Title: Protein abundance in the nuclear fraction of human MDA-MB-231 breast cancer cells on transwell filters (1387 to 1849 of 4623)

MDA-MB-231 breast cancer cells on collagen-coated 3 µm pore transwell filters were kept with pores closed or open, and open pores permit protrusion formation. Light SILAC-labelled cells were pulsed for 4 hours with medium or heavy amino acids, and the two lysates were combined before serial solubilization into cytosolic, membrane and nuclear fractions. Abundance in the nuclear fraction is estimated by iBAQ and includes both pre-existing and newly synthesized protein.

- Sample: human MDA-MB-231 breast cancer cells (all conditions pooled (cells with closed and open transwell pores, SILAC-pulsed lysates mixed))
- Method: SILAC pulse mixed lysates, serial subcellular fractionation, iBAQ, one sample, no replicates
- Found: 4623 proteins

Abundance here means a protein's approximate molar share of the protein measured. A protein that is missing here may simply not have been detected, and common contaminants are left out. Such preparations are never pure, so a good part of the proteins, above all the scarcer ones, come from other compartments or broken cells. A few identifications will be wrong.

rank,gene_name,abundance (ppm),usual_location
1387,IARS1,34,cytoplasm and cytosol
1388,PRPF38A,34,nucleus
1389,DDX56,34,nucleus and nucleolus
1390,RAB11FIP5,34,cytoplasm and recycling endosome membrane
1391,CD2BP2,34,cytoplasm and nucleus
1392,ATXN2L,34,membrane and cytoplasm
1393,NDUFB11,34,mitochondrion
1394,C1D,34,nucleus and cytoplasm
1395,GLYR1,34,nucleus and chromosome
1396,IRGQ,34,lysosome and cytoplasmic vesicle
1397,ATP6V1E1,34,apical cell membrane and cytoplasmic vesicle
1398,MYL1/MYL3,34,
1399,POM121C/POM121,34,nucleus and nuclear pore complex
1400,S100A16,34,nucleus and nucleolus
1401,SMNDC1,34,nucleus and cajal body
1402,COA3,33,mitochondrion
1403,NAPA,33,cell membrane
1404,BAX,33,mitochondrion and cytoplasm
1405,USP14,33,cytoplasm and cell membrane
1406,IFIT3,33,cytoplasm and mitochondrion
1407,DPYSL2,33,cytoplasm and cytosol
1408,PAFAH1B2,33,cytoplasm
1409,UNC45A,33,cytoplasm and perinuclear region
1410,PPP2CA,33,cytoplasm and nucleus
1411,EXOSC8,33,cytoplasm and nucleus
1412,OGT,33,nucleus and cytoplasm
1413,POU2F1,33,nucleus
1414,SLC1A5,33,cell membrane and melanosome
1415,MPHOSPH8,33,nucleus and chromosome
1416,TSR1,33,nucleus and nucleolus
1417,ZC3H18,33,nucleus
1418,UTP6,33,nucleus and nucleolus
1419,ATP2A2,33,endoplasmic reticulum and sarcoplasmic reticulum membrane
1420,POP5,33,nucleus and nucleolus
1421,MOGS,33,endoplasmic reticulum
1422,DENND10/DENND10P1,33,late endosome
1423,AP3S1,33,Golgi and cytoplasmic vesicle membrane
1424,PPP1R8,33,nucleus and cytoplasm
1425,WDR12,32,nucleus and nucleolus
1426,MCM5,32,nucleus and chromosome
1427,ERP44,32,endoplasmic reticulum
1428,MACROD1,32,nucleus
1429,MCU,32,mitochondrion
1430,CD9,32,cell membrane and membrane
1431,TOE1,32,nucleus and nucleolus
1432,C5orf24,32,
1433,SEC31A,32,cytoplasm and cytoplasmic vesicle
1434,THOC2,32,nucleus and cytoplasm
1435,SH3KBP1,32,cytoplasm and cytoskeleton
1436,TNKS1BP1,32,nucleus and cytoplasm
1437,POLR2D,32,nucleus
1438,DNTTIP1,32,nucleus
1439,UTP4,32,nucleus and nucleolus
1440,MYEF2,32,nucleus
1441,PALLD,32,cytoplasm and cytoskeleton
1442,XRCC1,31,nucleus and chromosome
1443,RIN1,31,cytoplasm and membrane
1444,CYB5R1,31,membrane
1445,KIF23,31,nucleus and cytoplasm
1446,PLOD1,31,rough endoplasmic reticulum membrane
1447,RFC5,31,nucleus
1448,FCF1,31,nucleus and nucleolus
1449,SRPK1,31,cytoplasm and nucleus
1450,MPDU1,31,membrane
1451,CBX8,31,nucleus
1452,IMP4,31,nucleus and nucleolus
1453,PSMB6,31,cytoplasm and nucleus
1454,CFL2,31,nucleus and cytoplasm
1455,CEBPZ,31,nucleus
1456,SUPT4H1,31,nucleus
1457,MTCH2,31,mitochondrion
1458,COPS8,31,cytoplasm and nucleus
1459,SLC30A7,31,Golgi and cytoplasmic vesicle
1460,NRBP1,31,cytoplasm and cell cortex
1461,UTP23,31,nucleus and nucleolus
1462,THYN1,31,nucleus
1463,SDC4,31,membrane and secreted
1464,ARHGEF2,31,cytoplasm and cytoskeleton
1465,NNMT,31,cytoplasm
1466,GPKOW,31,nucleus
1467,UGP2,31,cytoplasm
1468,STK24,31,cytoplasm and nucleus
1469,REXO4,31,nucleus and nucleolus
1470,TMEM33,31,endoplasmic reticulum and melanosome
1471,EIF1B,31,
1472,MCM4,30,nucleus and chromosome
1473,PNPT1,30,cytoplasm and mitochondrion
1474,SMARCC1,30,nucleus and cytoplasm
1475,OAT,30,mitochondrion
1476,RUFY1,30,early endosome membrane
1477,ZC3H4,30,chromosome
1478,PCMT1,30,cytoplasm and cytosol
1479,GANAB,30,endoplasmic reticulum and Golgi
1480,NELFA,30,nucleus
1481,ATP6V1G1,30,apical cell membrane
1482,NFIC,30,nucleus
1483,KARS1,30,cytoplasm and cytosol
1484,IDI1,30,peroxisome
1485,PAFAH1B1,30,cytoplasm and cytoskeleton
1486,RNF2,30,nucleus and cytoplasm
1487,WDR74,30,nucleus and nucleolus
1488,LIG3,30,mitochondrion and nucleus
1489,PAK4,30,cytoplasm
1490,NSA2,30,nucleus and nucleolus
1491,DCAF13,30,nucleus and nucleolus
1492,EMC2,30,endoplasmic reticulum
1493,TSSC4,30,nucleus and cytoplasm
1494,ITGA2,30,membrane
1495,FUT8,30,Golgi
1496,NDC1,30,nucleus and nuclear pore complex
1497,MCM3,30,nucleus and chromosome
1498,PRDX6,29,cytoplasm and lysosome
1499,COPS7A,29,cytoplasm and nucleus
1500,GNAI3,29,cytoplasm and cell membrane
1501,TSN,29,cytoplasm and nucleus
1502,NIPSNAP3A,29,cytoplasm and cytosol
1503,WDR75,29,nucleus and nucleolus
1504,AK1,29,cytoplasm
1505,RAB7A,29,cytoplasmic vesicle and phagosome membrane
1506,TES,29,cytoplasm and cell junction
1507,PTPN1,29,endoplasmic reticulum
1508,SIN3A,29,nucleus and nucleolus
1509,MARS1,29,cytoplasm and cytosol
1510,RAB5C,29,cell membrane and early endosome membrane
1511,THBS1,29,secreted and cell surface
1512,TKT,29,
1513,PDLIM4,29,cytoplasm and cytoskeleton
1514,EXOSC10,29,cytoplasm and nucleus
1515,MED10,29,nucleus
1516,SLC25A11,29,mitochondrion
1517,NUP37,29,chromosome and centromere
1518,RAB18,29,endoplasmic reticulum and Golgi
1519,CENPB,29,nucleus and chromosome
1520,ITGB4,29,cell membrane and cell junction
1521,IMUP,29,nucleus
1522,CRNKL1,29,nucleus
1523,ABR,29,cell projection and dendritic spine
1524,POLR2A,29,nucleus and cytoplasm
1525,POLR1F,28,nucleus and nucleolus
1526,COPS2,28,cytoplasm and nucleus
1527,RAI14,28,cytoplasm and cytoskeleton
1528,NUDT4,28,cytoplasm
1529,EIF2AK2,28,cytoplasm and nucleus
1530,FAF2,28,cytoplasm and lipid droplet
1531,PRKAR1A,28,cell membrane
1532,NAP1L4,28,nucleus and cytoplasm
1533,IGFBP7,28,secreted
1534,SCAF4,28,nucleus
1535,ELOB,28,nucleus
1536,CHID1,28,secreted and lysosome
1537,TNS3,28,cell junction and focal adhesion
1538,PSMB7,28,cytoplasm and nucleus
1539,QARS1,28,cytoplasm and cytosol
1540,RNF20,28,nucleus
1541,HIP1R,28,cytoplasm and perinuclear region
1542,SPINT2,28,cell membrane and cytoplasm
1543,ALCAM,28,cell membrane and cell projection
1544,NDUFC2/NDUFC2-KCTD14,28,mitochondrion
1545,TBCB,28,cytoplasm and cytoskeleton
1546,RAP1GDS1,28,cytoplasm and cytosol
1547,NPTN,28,cell membrane and postsynaptic density
1548,SMARCA1,28,nucleus and chromosome
1549,POGZ,28,nucleus and chromosome
1550,MBD2,28,nucleus and chromosome
1551,OXSR1,28,cytoplasm
1552,OSBPL3,28,endoplasmic reticulum and cytoplasm
1553,MEAF6,27,nucleus and nucleolus
1554,NACA,27,cytoplasm and nucleus
1555,SEC61G,27,endoplasmic reticulum
1556,GMPS,27,cytoplasm and cytosol
1557,HTATSF1,27,nucleus and chromosome
1558,IQGAP3,27,
1559,ASF1A,27,nucleus and chromosome
1560,TBCE,27,cytoplasm and cytoskeleton
1561,ILVBL,27,endoplasmic reticulum
1562,ARHGAP18,27,cytoplasm
1563,NUMB,27,cell membrane and endosome membrane
1564,RCL1,27,nucleus and nucleolus
1565,DDX51,27,nucleus and nucleolus
1566,TPT1,27,cytoplasm
1567,TBL1XR1,27,nucleus
1568,CANX,27,endoplasmic reticulum and mitochondrion
1569,RAB8B,27,cell membrane and cytoplasmic vesicle
1570,ADD1,27,cytoplasm and cytoskeleton
1571,NR2F2/NR2F1,27,nucleus
1572,CSNK2A2,27,nucleus and cytoplasm
1573,SSB,27,nucleus
1574,SNX2,27,early endosome membrane and cell projection
1575,APPL1,27,early endosome membrane and nucleus
1576,NUBP2,27,nucleus and cytoplasm
1577,NBN,27,nucleus and chromosome
1578,BZW1,27,
1579,KDM1A,27,nucleus and chromosome
1580,FOSL2,27,nucleus
1581,NOP53,27,nucleus and nucleolus
1582,PTBP3,27,
1583,DDX41,26,nucleus and cytoplasm
1584,STAT1,26,cytoplasm and nucleus
1585,EML4,26,cytoplasm and cytoskeleton
1586,YEATS4,26,nucleus
1587,MLEC,26,endoplasmic reticulum
1588,PPP4C,26,cytoplasm and nucleus
1589,CD151,26,cell membrane
1590,STX4,26,cell membrane and cell projection
1591,STXBP2,26,
1592,NOP14,26,nucleus and nucleolus
1593,SLC35B2,26,Golgi
1594,PRC1,26,nucleus and cytoplasm
1595,MNAT1,26,nucleus
1596,RUNX1,26,nucleus
1597,CHMP2B,26,cytoplasm and cytosol
1598,RANBP1,26,
1599,THEM6,26,secreted
1600,CSDE1,26,cytoplasm and stress granule
1601,EMC7,26,endoplasmic reticulum
1602,CYFIP1,26,cytoplasm and perinuclear region
1603,FSTL1,26,secreted
1604,LAMTOR1,26,lysosome and late endosome membrane
1605,CDYL,26,nucleus and chromosome
1606,COX20,26,mitochondrion
1607,AKAP8,26,nucleus and nucleolus
1608,CCDC50,26,cytoplasm
1609,COPS4,26,cytoplasm and nucleus
1610,CSK,26,cytoplasm and cell membrane
1611,APMAP,26,membrane
1612,EDC4,26,cytoplasm and p-body
1613,KIF2C,25,cytoplasm and cytoskeleton
1614,C1orf174,25,nucleus
1615,ZYX,25,cytoplasm and cytoskeleton
1616,PBK,25,
1617,NMT1,25,cytoplasm and cytosol
1618,COPS3,25,cytoplasm and nucleus
1619,UFC1,25,
1620,ABI1,25,cytoplasm and nucleus
1621,DOCK5,25,cytoplasm and cell membrane
1622,UCHL3,25,cytoplasm
1623,RICTOR,25,cell membrane and endoplasmic reticulum
1624,MED15,25,cytoplasm and nucleus
1625,PAFAH1B3,25,cytoplasm
1626,SLC25A22,25,mitochondrion
1627,SEC23A,25,cytoplasmic vesicle and copii-coated vesicle membrane
1628,MBNL2,25,nucleus and cytoplasm
1629,ATP5PF,25,mitochondrion
1630,AHCY,25,cytoplasm and melanosome
1631,TTC4,25,nucleus and nucleoplasm
1632,NDUFS2,25,mitochondrion
1633,MRGBP,25,nucleus
1634,CETN2/CETN1,25,cytoplasm and cytoskeleton
1635,SUPT5H,25,nucleus
1636,MAD1L1,25,nucleus and chromosome
1637,CTBP1,25,cytoplasm and nucleus
1638,TBC1D2,25,cytoplasm and cytoplasmic vesicle
1639,HK1,25,mitochondrion and cytoplasm
1640,ARHGAP45,25,cytoplasm and cell projection
1641,COPG2,25,cytoplasm and cytosol
1642,NELFB,25,nucleus
1643,SRP54,25,nucleus and cytoplasm
1644,HMG20A,25,nucleus
1645,SKIC8,25,nucleus and cytoplasm
1646,HNRNPLL,25,
1647,HSPA4,24,cytoplasm
1648,RPF1,24,nucleus and nucleolus
1649,USP7,24,nucleus and cytoplasm
1650,TAF10,24,nucleus
1651,PSMF1,24,cytoplasm and endoplasmic reticulum
1652,RNF126,24,cytoplasm and nucleus
1653,STK38,24,nucleus and cytoplasm
1654,DBT,24,mitochondrion
1655,NDUFB3,24,mitochondrion
1656,CPSF4,24,nucleus
1657,RLF,24,nucleus
1658,TEAD3,24,nucleus
1659,CYBA,24,cell membrane
1660,ERCC2,24,nucleus and cytoplasm
1661,MED30,24,nucleus
1662,NSFL1C,24,nucleus and Golgi
1663,ADD3,24,cytoplasm and cytoskeleton
1664,CDV3,24,cytoplasm
1665,ACOT8,24,peroxisome
1666,SMPD4,24,endoplasmic reticulum and Golgi
1667,RIOX2,24,nucleus and nucleolus
1668,ARID1A,24,nucleus
1669,TRIP13,24,
1670,ABCF3,24,
1671,DYNLT3,24,nucleus and cytoplasm
1672,ERLIN2,24,endoplasmic reticulum
1673,CRAT,24,endoplasmic reticulum and peroxisome
1674,MRPL4,23,mitochondrion
1675,GABPA,23,nucleus
1676,CHRAC1,23,nucleus
1677,STK10,23,cell membrane
1678,LRPAP1,23,rough endoplasmic reticulum lumen and endoplasmic reticulum
1679,PTDSS2,23,endoplasmic reticulum
1680,SEC24C,23,cytoplasmic vesicle and copii-coated vesicle membrane
1681,CYB5R3,23,endoplasmic reticulum and mitochondrion
1682,ATP5F1D,23,mitochondrion
1683,STT3A,23,endoplasmic reticulum
1684,SCAMP3,23,membrane
1685,SH3GLB1,23,cytoplasm and Golgi
1686,NARS1,23,cytoplasm
1687,GSDMD,23,cytoplasm and cytosol
1688,MACF1,23,
1689,GPD2,23,mitochondrion
1690,ARL8B,23,late endosome membrane and lysosome
1691,P4HA1,23,endoplasmic reticulum
1692,PDCD6,23,endoplasmic reticulum and cytoplasmic vesicle
1693,ARPC5L,23,cytoplasm and cytoskeleton
1694,AAK1,23,cell membrane and membrane
1695,METAP1,23,cytoplasm
1696,TUBB4A,23,cytoplasm and cytoskeleton
1697,NDUFV1,23,mitochondrion
1698,PPIE,23,nucleus
1699,CUL1,23,
1700,VPS26A,23,cytoplasm and endosome membrane
1701,CLNS1A,23,cytoplasm and cytosol
1702,BNIP1,23,endoplasmic reticulum and mitochondrion
1703,SPC24,23,nucleus and chromosome
1704,PFDN4,23,nucleus and cytoplasm
1705,TNFAIP2,23,
1706,LASP1,23,cytoplasm and cell cortex
1707,UQCRQ,23,mitochondrion
1708,MVB12A,22,cytoplasm and nucleus
1709,LARS1,22,cytoplasm
1710,TEX10,22,nucleus and nucleoplasm
1711,CGGBP1,22,nucleus
1712,SYF2,22,nucleus
1713,NTPCR,22,
1714,SENP3,22,nucleus and nucleolus
1715,SNX9,22,cytoplasmic vesicle membrane and cell membrane
1716,ERCC3,22,nucleus
1717,IGBP1,22,cytoplasm
1718,HINT1,22,cytoplasm and nucleus
1719,SP100,22,nucleus and pml body
1720,LEO1,22,nucleus
1721,AIFM1,22,mitochondrion and cytoplasm
1722,TRIP10,22,cytoplasm and cytoskeleton
1723,LRRFIP1,22,nucleus and cytoplasm
1724,PPP1R10,22,nucleus and chromosome
1725,CALU,22,endoplasmic reticulum and Golgi
1726,PNO1,22,nucleus and nucleolus
1727,KLC2,22,cytoplasm and cytoskeleton
1728,PCNP,22,nucleus
1729,NOM1,22,nucleus and nucleolus
1730,GSN,22,cytoplasm and cytoskeleton
1731,RPP30,22,nucleus and nucleolus
1732,BMS1,22,nucleus and nucleolus
1733,FKBP8,22,mitochondrion
1734,STAG2,22,nucleus and chromosome
1735,CDK12,22,nucleus
1736,EIF3J,22,cytoplasm
1737,GHITM,22,mitochondrion
1738,DTD1,22,nucleus and cytoplasm
1739,OPA1,22,mitochondrion
1740,APRT,22,cytoplasm
1741,TIMM44,22,mitochondrion
1742,ROCK2,22,cytoplasm and cell membrane
1743,NUP188,22,nucleus and nuclear pore complex
1744,ECPAS,22,endoplasmic reticulum and endosome
1745,RPRD2,22,
1746,CASK,22,nucleus and cytoplasm
1747,RPS19BP1,22,nucleus and nucleolus
1748,DPM1,22,endoplasmic reticulum
1749,SLC30A1,22,cell membrane and basolateral cell membrane
1750,CAMK2D,22,cell membrane and sarcolemma
1751,CLPX,22,mitochondrion
1752,UBE2G2,22,endoplasmic reticulum and lipid droplet
1753,WARS1,22,cytoplasm
1754,COIL,22,nucleus and cajal body
1755,LYZ,22,secreted
1756,POP4,22,nucleus and nucleolus
1757,AP3D1,21,cytoplasm and Golgi
1758,TJP1,21,cell membrane and cell junction
1759,GTF2H1,21,nucleus
1760,ANP32E,21,cytoplasm and nucleus
1761,NUF2,21,nucleus and chromosome
1762,ABHD12,21,endoplasmic reticulum
1763,RBBP5,21,nucleus
1764,LARP7,21,nucleus and nucleoplasm
1765,GRWD1,21,nucleus and nucleolus
1766,UFD1,21,nucleus and cytoplasm
1767,RFX1,21,nucleus
1768,FAM32A,21,nucleus
1769,SCAF1,21,nucleus
1770,POP1,21,nucleus and nucleolus
1771,UQCC1,21,mitochondrion and cytoplasmic vesicle
1772,DNAJB6,21,cytoplasm and perinuclear region
1773,IGF2BP3,21,nucleus and cytoplasm
1774,TBL2,21,
1775,DCTN4,21,cytoplasm and cytoskeleton
1776,AKAP17A,21,nucleus
1777,RSF1,21,nucleus
1778,NACC1,21,nucleus and cytoplasm
1779,BOLA2,21,cytoplasm and nucleus
1780,GNL2,21,nucleus and nucleolus
1781,FERMT2,21,cytoplasm and cell cortex
1782,SURF4,21,endoplasmic reticulum and Golgi
1783,ZW10,21,cytoplasm and endoplasmic reticulum
1784,ANAPC7,21,cytoplasm and cytoskeleton
1785,LEMD3,21,nucleus
1786,PMVK,21,cytoplasm and cytosol
1787,KTI12,21,
1788,GTF2H2C/GTF2H2,21,nucleus
1789,THOC3,21,nucleus
1790,SAMHD1,21,nucleus and chromosome
1791,MAT2B,21,
1792,SRRM1,20,nucleus
1793,CEP41,20,cytoplasm and cytoskeleton
1794,BPNT1,20,
1795,PKN1,20,cytoplasm and nucleus
1796,PPHLN1,20,nucleus and cytoplasm
1797,SPOUT1,20,cytoplasm and cytoskeleton
1798,HYOU1,20,endoplasmic reticulum
1799,NDUFA4,20,mitochondrion
1800,NOL9,20,nucleus and nucleolus
1801,WRNIP1,20,nucleus and cytoplasm
1802,IST1,20,cytoplasmic vesicle and cytoplasm
1803,SUMO3,20,cytoplasm and nucleus
1804,TERF2IP,20,nucleus and cytoplasm
1805,FYTTD1,20,nucleus and nucleoplasm
1806,MTHFD1L,20,mitochondrion
1807,SUZ12,20,nucleus
1808,CDCA8,20,nucleus and nucleolus
1809,DAXX,20,cytoplasm and nucleus
1810,AQR,20,nucleus and nucleoplasm
1811,NSF,20,cytoplasm
1812,SRI,20,cytoplasm and sarcoplasmic reticulum membrane
1813,DIMT1,20,nucleus and nucleoplasm
1814,EIF5,20,cytoplasm
1815,EMC1,20,endoplasmic reticulum
1816,DHRS7B,20,endoplasmic reticulum
1817,UBE2S,20,
1818,PRRC2C,20,cytoplasm and stress granule
1819,MRPS23,20,mitochondrion
1820,HGS,20,cytoplasm and early endosome membrane
1821,ATXN2,20,cytoplasm
1822,UBE2A,20,late endosome and lysosome
1823,NUFIP2,20,nucleus and cytoplasm
1824,GAPVD1,20,membrane and endosome
1825,NECAP2,20,cytoplasmic vesicle and clathrin-coated vesicle membrane
1826,ANP32A,20,nucleus and cytoplasm
1827,RALB,20,cell membrane and midbody
1828,NEK7,20,nucleus and cytoplasm
1829,IPO4,20,cytoplasm and nucleus
1830,ANAPC10,20,
1831,FAR1,20,peroxisome
1832,ACBD5,20,peroxisome
1833,AFDN,19,cell junction and adherens junction
1834,DDX52,19,nucleus and nucleolus
1835,TMX2,19,endoplasmic reticulum and mitochondrion
1836,ITGA6,19,cell membrane
1837,SPTLC1,19,endoplasmic reticulum
1838,FAM162A,19,mitochondrion
1839,DLG1,19,cell membrane and basolateral cell membrane
1840,LYRM4,19,mitochondrion and nucleus
1841,FKBP4,19,cytoplasm and cytosol
1842,NDUFA2,19,mitochondrion
1843,SDAD1,19,nucleus and nucleolus
1844,VDAC3,19,mitochondrion and membrane
1845,ITPA,19,cytoplasm
1846,POLR1A,19,nucleus and nucleolus
1847,POLR1B,19,nucleus and nucleolus
1848,HACD3,19,endoplasmic reticulum
1849,AP2S1,19,cell membrane and membrane